# Phosphotransacetylase (pta1), Cupriavidus necator [Q0K0Q8]

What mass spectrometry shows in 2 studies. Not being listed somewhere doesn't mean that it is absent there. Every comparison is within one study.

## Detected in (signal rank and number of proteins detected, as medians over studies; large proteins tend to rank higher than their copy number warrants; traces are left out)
  cultured cells	#1100 of 3100 (2 studies, 940 to 1200)

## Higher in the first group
  5% CO2 vs 0.05% CO2, in Cupriavidus necator H16 strain 2071 autotrophic cultures: 5.1× (n=3)

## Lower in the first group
  dilution rate 0.25 per h vs 0.05 per h, both fructose-limited, in Cupriavidus necator H16 cells from substrate-limited chemostats: 2.5× (n=4)